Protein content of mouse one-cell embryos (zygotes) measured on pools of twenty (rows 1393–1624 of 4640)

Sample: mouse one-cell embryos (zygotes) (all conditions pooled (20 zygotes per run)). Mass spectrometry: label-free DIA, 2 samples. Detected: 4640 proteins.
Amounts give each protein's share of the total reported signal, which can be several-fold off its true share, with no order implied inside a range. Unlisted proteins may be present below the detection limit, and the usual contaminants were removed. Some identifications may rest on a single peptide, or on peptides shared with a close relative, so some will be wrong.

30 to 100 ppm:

| gene | protein |
| --- | --- |
| Abcb8 | Mitochondrial potassium channel ATP-binding subunit |
| Acad9 | Complex I assembly factor ACAD9, mitochondrial |
| Acp6 | Lysophosphatidic acid phosphatase type 6 |
| Acsl4 | Long-chain-fatty-acid--CoA ligase 4 |
| Actl6a | Actin-like protein 6A |
| Ada | Adenosine deaminase |
| Add1 | Alpha-adducin |
| Adgrg1 | Adhesion G-protein coupled receptor G1 |
| Ahsa2 | Activator of 90 kDa heat shock protein ATPase homolog 2 |
| Aip | AH receptor-interacting protein |
| Akr1b8 | Aldose reductase-related protein 2 |
| Aldh5a1 | Succinate-semialdehyde dehydrogenase, mitochondrial |
| Ap3s1 | AP-3 complex subunit sigma-1 |
| Arf4 | ADP-ribosylation factor 4 |
| Arf6 | ADP-ribosylation factor 6 |
| Arfip1 | Arfaptin-1 |
| Arpc1a | Actin-related protein 2/3 complex subunit 1A |
| Arvcf | Splicing regulator ARVCF |
| Atp13a1 | Endoplasmic reticulum transmembrane helix translocase |
| Atp2b1 | Plasma membrane calcium-transporting ATPase 1 |
| Atp6v0a2 | V-type proton ATPase 116 kDa subunit a 2 |
| Becn1 | Beclin-1 |
| Blvra | Biliverdin reductase A |
| Brox | BRO1 domain-containing protein BROX |
| C1qbp | Complement component 1 Q subcomponent-binding protein, mitochondrial |
| Calcoco1 | Calcium-binding and coiled-coil domain-containing protein 1 |
| Calu | Calumenin |
| Capn7 | Calpain-7 |
| Cars2 | Probable cysteine--tRNA ligase, mitochondrial |
| Cd9 | CD9 antigen |
| Cdc42 | Cell division control protein 42 homolog |
| Chm | Rab proteins geranylgeranyltransferase component A 1 |
| Chmp2b | Charged multivesicular body protein 2b |
| Chmp3 | Charged multivesicular body protein 3 |
| Clint1 | Clathrin interactor 1 |
| Cmpk2 | UMP-CMP kinase 2, mitochondrial |
| Cnbp | CCHC-type zinc finger nucleic acid binding protein |
| Cndp2 | Cytosolic non-specific dipeptidase |
| Cog5 | Conserved oligomeric Golgi complex subunit 5 |
| Coro7 | Coronin-7 |
| Cpne1 | Copine-1 |
| Cpsf3 | Cleavage and polyadenylation specificity factor subunit 3 |
| Csde1 | Cold shock domain-containing protein E1 |
| Csnk2a2 | Casein kinase II subunit alpha' |
| Cyfip1 | Cytoplasmic FMR1-interacting protein 1 |
| Daam1 | Disheveled-associated activator of morphogenesis 1 |
| Dctn1 | Dynactin subunit 1 |
| Dctn3 | Dynactin subunit 3 |
| Ddt | D-dopachrome decarboxylase |
| Ddx4 | ATP-dependent RNA helicase DDX4 |
| Ddx46 | Probable ATP-dependent RNA helicase DDX46 |
| Ddx5 | Probable ATP-dependent RNA helicase DDX5 |
| Dis3l2 | DIS3-like exonuclease 2 |
| Dnajc8 | DnaJ homolog subfamily C member 8 |
| Dnajc9 | DnaJ homolog subfamily C member 9 |
| Dnmt3l | DNA (cytosine-5)-methyltransferase 3-like |
| Dtymk | Thymidylate kinase |
| Eif3k | Eukaryotic translation initiation factor 3 subunit K |
| Emc8 | ER membrane protein complex subunit 8 |
| Eps15l1 | Epidermal growth factor receptor substrate 15-like 1 |
| Erlin1 | Erlin-1 |
| Erlin2 | Erlin-2 |
| Ero1b | ERO1-like protein beta |
| Esrp2 | Epithelial splicing regulatory protein 2 |
| Esyt2 | Extended synaptotagmin-2 |
| Fam83g | Protein FAM83G |
| Fam91a1 | Protein FAM91A1 |
| Fam98a | Protein FAM98A |
| Fbp2 | Fructose-1,6-bisphosphatase isozyme 2 |
| Fcsk | L-fucose kinase |
| Fkbp8 | Peptidyl-prolyl cis-trans isomerase FKBP8 |
| Flii | Protein flightless-1 homolog |
| Focad | Focadhesin |
| Ghitm | Growth hormone-inducible transmembrane protein |
| Gja1 | Gap junction alpha-1 protein |
| Gnl2 | Nucleolar GTP-binding protein 2 |
| Golga5 | Golgin subfamily A member 5 |
| Gpcpd1 | Glycerophosphocholine phosphodiesterase GPCPD1 |
| Hdac2 | Histone deacetylase 2 |
| Hdgfl2 | Hepatoma-derived growth factor-related protein 2 |
| Heatr6 | HEAT repeat-containing protein 6 |
| Hnrnpa1 | Heterogeneous nuclear ribonucleoprotein A1 |
| Hpf1 | Histone PARylation factor 1 |
| Hsdl1 | Inactive hydroxysteroid dehydrogenase-like protein 1 |
| Htt | Huntingtin |
| Ireb2 | Iron-responsive element-binding protein 2 |
| Kcmf1 | E3 ubiquitin-protein ligase KCMF1 |
| Kctd3 | BTB/POZ domain-containing protein KCTD3 |
| Kif11 | Kinesin-like protein KIF11 |
| Kif2c | Kinesin-like protein KIF2C |
| Klhl18 | Kelch-like protein 18 |
| Lclat1 | Lysocardiolipin acyltransferase 1 |
| Lhfpl2 | LHFPL tetraspan subfamily member 2 protein |
| Lhpp | Phospholysine phosphohistidine inorganic pyrophosphate phosphatase |
| Lrpap1 | Alpha-2-macroglobulin receptor-associated protein |
| Lsm7 | U6 snRNA-associated Sm-like protein LSm7 |
| Lsm8 | U6 snRNA-associated Sm-like protein LSm8 |
| Lypla2 | Acyl-protein thioesterase 2 |
| Magi1 | Membrane-associated guanylate kinase, WW and PDZ domain-containing protein 1 |
| Mapk8 | Mitogen-activated protein kinase 8 |
| Mapk9 | Mitogen-activated protein kinase 9 |
| Mapkap1 | Target of rapamycin complex 2 subunit MAPKAP1 |
| Mat1a | S-adenosylmethionine synthase isoform type-1 |
| Men1 | Menin |
| Mphosph8 | M-phase phosphoprotein 8 |
| Mtnd4 | NADH-ubiquinone oxidoreductase chain 4 |
| Mtx2 | Metaxin-2 |
| Myo10 | Unconventional myosin-X |
| Naa15 | N-alpha-acetyltransferase 15, NatA auxiliary subunit |
| Nap1l1 | Nucleosome assembly protein 1-like 1 |
| Ndufs3 | NADH dehydrogenase [ubiquinone] iron-sulfur protein 3, mitochondrial |
| Ndufs7 | NADH dehydrogenase [ubiquinone] iron-sulfur protein 7, mitochondrial |
| Necap1 | Adaptin ear-binding coat-associated protein 1 |
| Ngef | Ephexin-1 |
| Niban1 | Protein Niban 1 |
| Nmral1 | NmrA-like family domain-containing protein 1 |
| Nsun2 | RNA cytosine C(5)-methyltransferase NSUN2 |
| Nubpl | Iron-sulfur cluster transfer protein NUBPL |
| Nudt14 | Uridine diphosphate glucose pyrophosphatase NUDT14 |
| Nup160 | Nuclear pore complex protein Nup160 |
| Nup214 | Nuclear pore complex protein Nup214 |
| Nup54 | Nuclear pore complex protein Nup54 |
| Odf2 | Outer dense fiber protein 2 |
| Ogt | UDP-N-acetylglucosamine--peptide N-acetylglucosaminyltransferase 110 kDa subunit |
| Pacs1 | Phosphofurin acidic cluster sorting protein 1 |
| Pak2 | Serine/threonine-protein kinase PAK 2 |
| Parp4 | Protein mono-ADP-ribosyltransferase PARP4 |
| Pcbd1 | Pterin-4-alpha-carbinolamine dehydratase |
| Pcm1 | Pericentriolar material 1 protein |
| Pcyox1 | Prenylcysteine oxidase 1 |
| Pdlim1 | PDZ and LIM domain protein 1 |
| Pdpr | Pyruvate dehydrogenase phosphatase regulatory subunit, mitochondrial |
| Pex6 | Peroxisomal ATPase PEX6 |
| Pfas | Phosphoribosylformylglycinamidine synthase |
| Pfdn2 | Prefoldin subunit 2 |
| Pfkl | ATP-dependent 6-phosphofructokinase, liver type |
| Pgam5 | Serine/threonine-protein phosphatase PGAM5, mitochondrial |
| Pgm2 | Phosphopentomutase |
| Pgm3 | Phosphoacetylglucosamine mutase |
| Phf1 | PHD finger protein 1 |
| Picalm | Phosphatidylinositol-binding clathrin assembly protein |
| Plin3 | Perilipin-3 |
| Pmm2 | Phosphomannomutase 2 |
| Pofut2 | GDP-fucose protein O-fucosyltransferase 2 |
| Pola2 | DNA polymerase alpha subunit B |
| Ppid | Peptidyl-prolyl cis-trans isomerase D |
| Ppp2cb | Serine/threonine-protein phosphatase 2A catalytic subunit beta isoform |
| Prdx6 | Peroxiredoxin-6 |
| Prmt7 | Protein arginine N-methyltransferase 7 |
| Psmb3 | Proteasome subunit beta type-3 |
| Psmb8 | Proteasome subunit beta type-8 |
| Pter | N-acetyltaurine hydrolase |
| Pygb | Glycogen phosphorylase, brain form |
| Q9D937 | Uncharacterized protein C11orf98 homolog |
| Rab12 | Ras-related protein Rab-12 |
| Rabgap1 | Rab GTPase-activating protein 1 |
| Rae1 | mRNA export factor |
| Rap1b | Ras-related protein Rap-1b |
| Rela | Transcription factor p65 |
| Rnf14 | E3 ubiquitin-protein ligase RNF14 |
| Rnf220 | E3 ubiquitin-protein ligase Rnf220 |
| Rnf25 | E3 ubiquitin-protein ligase RNF25 |
| Rnh1 | Ribonuclease inhibitor |
| Romo1 | Reactive oxygen species modulator 1 |
| Rpa1 | Replication protein A 70 kDa DNA-binding subunit |
| Rpl30 | Large ribosomal subunit protein eL30 |
| Rpl38 | Large ribosomal subunit protein eL38 |
| Rps12 | Small ribosomal subunit protein eS12 |
| Rps29 | Small ribosomal subunit protein uS14 |
| Rps5 | Small ribosomal subunit protein uS7 |
| Sall4 | Sal-like protein 4 |
| Scamp3 | Secretory carrier-associated membrane protein 3 |
| Sccpdh | Saccharopine dehydrogenase-like oxidoreductase |
| Scrib | Protein scribble homolog |
| Sec62 | Translocation protein SEC62 |
| Sephs2 | Selenide, water dikinase 2 |
| Serinc5 | Serine incorporator 5 |
| Serpina3k | Serine protease inhibitor A3K |
| Serpinb6 | Serpin B6 |
| Sf3a1 | Splicing factor 3A subunit 1 |
| Sf3a3 | Splicing factor 3A subunit 3 |
| Sf3b1 | Splicing factor 3B subunit 1 |
| Sh3gl1 | Endophilin-A2 |
| Sirt5 | NAD-dependent protein deacylase sirtuin-5, mitochondrial |
| Slc25a17 | Peroxisomal membrane protein PMP34 |
| Slc35b2 | Adenosine 3'-phospho 5'-phosphosulfate transporter 1 |
| Smarca5 | SWI/SNF-related matrix-associated actin-dependent regulator of chromatin subfamily A member 5 |
| Smc2 | Structural maintenance of chromosomes protein 2 |
| Snrpd3 | Small nuclear ribonucleoprotein Sm D3 |
| Snx3 | Sorting nexin-3 |
| Spart | Spartin |
| Spats2 | Spermatogenesis-associated serine-rich protein 2 |
| Specc1l | Cytospin-A |
| Srpra | Signal recognition particle receptor subunit alpha |
| Srprb | Signal recognition particle receptor subunit beta |
| Srsf6 | Serine/arginine-rich splicing factor 6 |
| Sumo3 | Small ubiquitin-related modifier 3 |
| Supv3l1 | ATP-dependent RNA helicase SUPV3L1, mitochondrial |
| Tacc1 | Transforming acidic coiled-coil-containing protein 1 |
| Tfip11 | Tuftelin-interacting protein 11 |
| Tfrc | Transferrin receptor protein 1 |
| Tial1 | Nucleolysin TIAR |
| Tktl2 | Transketolase-like protein 2 |
| Tln2 | Talin-2 |
| Tmed2 | Transmembrane emp24 domain-containing protein 2 |
| Tmem184c | Transmembrane protein 184C |
| Tmem209 | Transmembrane protein 209 |
| Tmem43 | Transmembrane protein 43 |
| Tmem63b | Mechanosensitive cation channel TMEM63B |
| Tnpo2 | Transportin-2 |
| Tonsl | Tonsoku-like protein |
| Trappc13 | Trafficking protein particle complex subunit 13 |
| Trappc4 | Trafficking protein particle complex subunit 4 |
| Tsnax | Translin-associated protein X |
| Ttc38 | Tetratricopeptide repeat protein 38 |
| Ttk | Dual specificity protein kinase TTK |
| Tyms | Thymidylate synthase |
| Ube2e3 | Ubiquitin-conjugating enzyme E2 E3 |
| Ube2i | SUMO-conjugating enzyme UBC9 |
| Ube4b | Ubiquitin conjugation factor E4 B |
| Ublcp1 | Ubiquitin-like domain-containing CTD phosphatase 1 |
| Ubxn4 | UBX domain-containing protein 4 |
| Vars1 | Valine--tRNA ligase |
| Vma12 | Vacuolar ATPase assembly protein VMA12 |
| Vps4a | Vacuolar protein sorting-associated protein 4A |
| Vps52 | Vacuolar protein sorting-associated protein 52 homolog |
| Wdr26 | WD repeat-containing protein 26 |
| Whamm | WASP homolog-associated protein with actin, membranes and microtubules |
| Xrcc4 | DNA repair protein XRCC4 |
| Xrcc6 | X-ray repair cross-complementing protein 6 |
| Ybx3 | Y-box-binding protein 3 |
| Ykt6 | Synaptobrevin homolog YKT6 |